== GPAT4 (Glycerol-3-phosphate acyltransferase 4), Homo sapiens (entries 1 to 165 of 331) ==

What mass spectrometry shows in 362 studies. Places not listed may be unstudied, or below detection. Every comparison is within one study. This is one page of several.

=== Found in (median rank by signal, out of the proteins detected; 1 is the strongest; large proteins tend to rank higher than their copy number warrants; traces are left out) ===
- MEL202 R625G-DEG cells: rank 1500 of 7900 (1 study)
- MNT-1 cells: rank 1400 of 5800 (2 studies, 810 to 2100)
- Flp-In T-REx 293 cells: rank 1800 of 8300 (1 study)
- OV231 cells: rank 2100 of 7200 (1 study)
- dermal microvascular endothelial cells: rank 2100 of 6500 (1 study)
- Caco-2 cells: rank 2300 of 7100 (2 studies, 520 to 4000)
- 2-cell embryo: rank 2200 of 6100 (1 study)
- RD cells: rank 2500 of 7700 (2 studies, 2000 to 3000)
- RH36 cells: rank 1900 of 4300 (1 study)
- Hs 578T cells: rank 2200 of 5800 (1 study)
- Huh7 cells (Homo sapiens with Severe acute respiratory syndrome coronavirus 2): rank 2600 of 7600 (1 study)
- OMM2.5 cells: rank 1800 of 3400 (1 study)
- induced hepatocytes: rank 2400 of 5900 (1 study)
- valve interstitial cells: rank 2800 of 7600 (1 study)
- skin-derived mast cells: rank 2000 of 4100 (1 study)
- proximal tubular epithelial cells: rank 2600 of 6400 (1 study)
- iPSC-derived dopaminergic neurons: rank 3000 of 8800 (1 study)
- differentiated neural progenitor cells: rank 2500 of 5900 (1 study)
- CD4+ T cells: rank 2800 of 7700 (1 study)
- T-REx-293 cells: rank 3100 of 8900 (1 study)
- granulosa cells: rank 2400 of 5200 (2 studies, 2300 to 2500)
- PEO1 cells: rank 2700 of 6300 (1 study)
- A673 cells: rank 2700 of 6300 (1 study)
- A549 cells (Homo sapiens with Human adenovirus C serotype 5): rank 2500 of 5600 (1 study)
- 293T cells: rank 2900 of 7600 (1 study)
- AMO-1 cells: rank 1700 of 2600 (1 study)
- 293T cells (Homo sapiens with Severe acute respiratory syndrome coronavirus 2): rank 3000 of 7600 (1 study)
- coronary artery smooth muscle cells: rank 2200 of 4000 (1 study)
- neuroblastoma cells: rank 2100 of 3800 (1 study)
- Huh7 cells: rank 3100 of 7500 (8 studies, middle half 2700 to 4200)
- NBL-S cells: rank 2200 of 3900 (1 study)
- 1BR3-hTERT cells: rank 3100 of 7400 (1 study)
- iPSC-derived macrophages: rank 2900 of 6400 (2 studies, 2000 to 3800)
- kidney: rank 2700 of 5400 (2 studies, 1800 to 3600)
- A549 cells (Homo sapiens with Influenza A virus): rank 3400 of 8800 (2 studies, 3000 to 3800)
- UPMD2 cells: rank 2100 of 3200 (1 study)
- Huh7 cells (Homo sapiens with MERS coronavirus): rank 3000 of 6900 (1 study)
- platelets: rank 2000 of 3100 (1 study)
- CD4+ CAR-T cells: rank 2600 of 5100 (1 study)
- 92-1 cells: rank 2000 of 2900 (1 study)
- heart: rank 2500 of 4300 (2 studies, 2000 to 2900)
- SUM159PT cells: rank 3100 of 6800 (2 studies, 3000 to 3200)
- Huh7 cells (Homo sapiens with SARS coronavirus): rank 3000 of 6500 (1 study)
- BE(2)-C cells: rank 3300 of 7400 (1 study)
- A375R cells: rank 2900 of 5600 (1 study)
- MRC-5 cells: rank 3000 of 5900 (1 study)
- iPSC-derived neuronal cells: rank 3400 of 7600 (1 study)
- WM239A cells: rank 3300 of 7200 (1 study)
- T cells: rank 2500 of 4000 (1 study)
- SEM cells: rank 3500 of 8100 (1 study)
- SK-MEL-28 cells: rank 4100 of 11000 (1 study)
- germinal vesicle oocytes: rank 3000 of 6000 (1 study)
- MRC-5 cells (Homo sapiens with Simian adenovirus Y25 with Severe acute respiratory syndrome coronavirus 2): rank 3000 of 5900 (1 study)
- KBM-7 cells: rank 3400 of 7500 (1 study)
- neural stem cells: rank 3600 of 8400 (2 studies, 3400 to 3800)
- pancreatic cancer cells: rank 3300 of 7000 (2 studies, 3200 to 3400)
- dermal fibroblasts: rank 3000 of 5900 (5 studies, 2300 to 4100)
- Calu-3 cells (Homo sapiens with Severe acute respiratory syndrome coronavirus 2): rank 3400 of 7400 (3 studies, 3000 to 4500)
- DLD-1 cells: rank 3800 of 8900 (3 studies, 3600 to 5400)
- monocyte-derived macrophages: rank 3200 of 6300 (2 studies, 1900 to 4400)
- mature monocyte-derived dendritic cells (Homo sapiens with human herpesvirus 2): rank 2500 of 3800 (1 study)
- MOLM-13 cells: rank 3500 of 7600 (2 studies, 3200 to 3800)
- cultured cancer cells: rank 3700 of 8300 (1 study)
- skin fibroblasts: rank 3500 of 7300 (2 studies, 3300 to 3600)
- soleus muscle: rank 3100 of 5800 (1 study)
- SW620 cells: rank 3600 of 7900 (1 study)
- NALM-6 cells: rank 3700 of 8100 (1 study)
- OVCAR-3 cells: rank 3800 of 8700 (2 studies, 2500 to 5100)
- mature monocyte-derived dendritic cells: rank 2500 of 3800 (1 study)
- Calu-3 cells: rank 3600 of 7400 (2 studies, 2600 to 4500)
- HEK293T cells: rank 3500 of 7200 (15 studies, middle half 2700 to 4800)
- K029A cells: rank 3400 of 6600 (1 study)
- foreskin fibroblasts: rank 3600 of 7200 (1 study)
- PSN1 cells: rank 3900 of 8900 (1 study)
- K562 cells: rank 3600 of 7300 (9 studies, middle half 3100 to 4100)
- Ishikawa cells: rank 3500 of 6800 (1 study)
- iPSC-derived midbrain progenitor cells: rank 3400 of 6700 (1 study)
- SNU-C5 cells (Homo sapiens with Escherichia coli): rank 4000 of 9100 (1 study)
- AML cells: rank 3300 of 6200 (2 studies, 2400 to 4300)
- iPSC-derived cortical neurons: rank 2900 of 4600 (1 study)
- QBI-293 cells: rank 3500 of 7000 (1 study)
- monocyte-derived mature dendritic cells: rank 2700 of 3900 (1 study)
- iPSC-derived endothelial cells: rank 3500 of 6700 (1 study)
- KG-1 cells: rank 3300 of 6000 (1 study)
- liver: rank 3100 of 5300 (3 studies, 2800 to 3400)
- OVCAR-8 cells: rank 3400 of 6000 (1 study)
- THP-1 cells: rank 3200 of 5400 (4 studies, 1100 to 4000)
- N/TERT-1 keratinocytes: rank 3600 of 6900 (1 study)
- NT2-D1 cells: rank 3000 of 4800 (1 study)
- colorectal cancer organoids: rank 3500 of 6300 (2 studies, 2800 to 4200)
- breast tumor: rank 3300 of 5700 (2 studies, 2100 to 4500)
- HMC3 cells: rank 3900 of 8100 (2 studies, 3700 to 4200)
- ARPE-19 cells: rank 4000 of 8300 (1 study)
- HEL cells: rank 3300 of 5500 (1 study)
- RC-K8 cells: rank 3900 of 7800 (1 study)
- embryoid bodies: rank 3700 of 7200 (1 study)
- cortical organoids: rank 3300 of 5500 (2 studies, 2800 to 3800)
- SK-MEL-239 cells: rank 3000 of 4700 (1 study)
- mesenchymal stem cells: rank 3500 of 6300 (1 study)
- fibroblasts (Homo sapiens with Murine respirovirus): rank 3800 of 7300 (1 study)
- SNU-C5 cells: rank 4000 of 8000 (1 study)
- cholangiocytes: rank 3900 of 7500 (1 study)
- OV81.2 cells: rank 3800 of 7200 (1 study)
- 22Rv1 cells: rank 3800 of 7000 (2 studies, 2900 to 4700)
- glioblastoma cells: rank 4200 of 8700 (2 studies, 3700 to 4700)
- iPSC-derived astrocytes: rank 3700 of 6900 (3 studies, 2200 to 4000)
- HT-29 cells: rank 4300 of 9100 (3 studies, 2500 to 5800)
- iPSC-derived neural cells: rank 4100 of 8300 (1 study)
- GAMG cells: rank 3800 of 7000 (2 studies, 3000 to 4600)
- astrocytes: rank 3400 of 5600 (1 study)
- A549 cells: rank 3900 of 7400 (15 studies, middle half 3300 to 4600)
- LX-2 cells: rank 3900 of 7300 (2 studies, 3400 to 4400)
- SK-N-BE(2)-C cells: rank 3200 of 4700 (1 study)
- U2OS cells: rank 3900 of 7200 (8 studies, middle half 3400 to 4600)
- A549-ACE2 cells: rank 3700 of 6300 (1 study)
- MIA PaCa-2 cells: rank 3800 of 6800 (5 studies, 3100 to 4800)
- hepatic stellate cells: rank 3700 of 6400 (1 study)
- D283 Med cells: rank 4600 of 9600 (1 study)
- GSC456 glioblastoma stem cells: rank 3900 of 7000 (1 study)
- HEK293T cells (Homo sapiens with Severe acute respiratory syndrome coronavirus 2): rank 3400 of 5200 (1 study)
- hESC-derived organoids: rank 4000 of 7200 (1 study)
- A549 cells (Homo sapiens with Simian adenovirus Y25 with Severe acute respiratory syndrome coronavirus 2): rank 3800 of 6400 (1 study)
- HFFF-TERT fibroblasts (Homo sapiens with human cytomegalovirus): rank 3600 of 5800 (1 study)
- iPSC-derived neurons: rank 4100 of 7500 (4 studies, 3600 to 4700)
- A549-ACE2 cells (Homo sapiens with Severe acute respiratory syndrome coronavirus 2): rank 3700 of 6300 (1 study)
- JJN-3 cells: rank 4300 of 8400 (1 study)
- MV4-11 cells: rank 4200 of 8100 (2 studies, 4100 to 4400)
- Caco-2 cells (Homo sapiens with Severe acute respiratory syndrome coronavirus 2): rank 4000 of 7400 (1 study)
- KYSE-270 cells: rank 4300 of 8300 (1 study)
- SK-N-BE(2) cells (Homo sapiens with Human alphaherpesvirus 3): rank 3500 of 5600 (1 study)
- SaOS-2 cells: rank 4000 of 7000 (1 study)
- IGROV1 cells: rank 3400 of 5200 (1 study)
- HT-1080 cells: rank 4400 of 8500 (2 studies, 3500 to 5300)
- fibroblasts: rank 4100 of 7500 (2 studies, 3900 to 4400)
- SK-N-BE(2) cells: rank 3900 of 6600 (2 studies, 3200 to 4500)
- MCF-7 cells: rank 4200 of 7500 (8 studies, middle half 3800 to 4900)
- thoracic aorta: rank 4000 of 6800 (1 study)
- U937 cells: rank 4000 of 6800 (2 studies, 3900 to 4100)
- THP-1 macrophages: rank 3600 of 5500 (3 studies, 3400 to 4900)
- PC-3 cells: rank 4600 of 9000 (1 study)
- RKO cells: rank 4100 of 7100 (4 studies, 3900 to 4300)
- prostate cancer cells: rank 4500 of 8400 (2 studies, 4200 to 4700)
- BT-549 cells: rank 4200 of 7200 (2 studies, 3900 to 4500)
- SW1990 cells: rank 4100 of 7000 (1 study)
- U1 cells (Homo sapiens with Human immunodeficiency virus 1): rank 4000 of 6400 (1 study)
- HepG2 cells: rank 4200 of 7200 (5 studies, 3500 to 5000)
- H441 cells: rank 4300 of 7700 (2 studies, 4000 to 4700)
- HUVEC: rank 4300 of 7700 (2 studies, 3600 to 5000)
- LS174T cells: rank 3800 of 6000 (1 study)
- liver spheroids: rank 3800 of 5900 (1 study)
- MDA-MB-231 cells: rank 4300 of 7300 (8 studies, middle half 3300 to 5000)
- astrocytes (Homo sapiens with Human immunodeficiency virus 1 with Severe acute respiratory syndrome coronavirus 2): rank 3700 of 5600 (1 study)
- HCT116 cells: rank 4200 of 7000 (8 studies, middle half 4000 to 4400)
- HL-60 cells: rank 3800 of 5800 (2 studies, 3600 to 4000)
- cancer-associated fibroblasts: rank 4000 of 6400 (1 study)
- organotypic epidermis: rank 4200 of 6700 (1 study)
- patient-derived tumoroids: rank 4200 of 6600 (1 study)
- astrocytes (Homo sapiens with Severe acute respiratory syndrome coronavirus 2): rank 3800 of 5600 (1 study)
- pancreatic tumor: rank 4500 of 7600 (1 study)
- tumor pericytes: rank 3800 of 5600 (1 study)
- iPSC-derived midbrain dopaminergic neurons: rank 4200 of 6800 (2 studies, 4200 to 4300)
- LM2 cells: rank 4400 of 7400 (1 study)
- stem cell-derived cerebral organoids: rank 3800 of 5600 (1 study)
- KM12SM cells: rank 4200 of 6700 (1 study)
- placenta barrier model: rank 4300 of 7000 (1 study)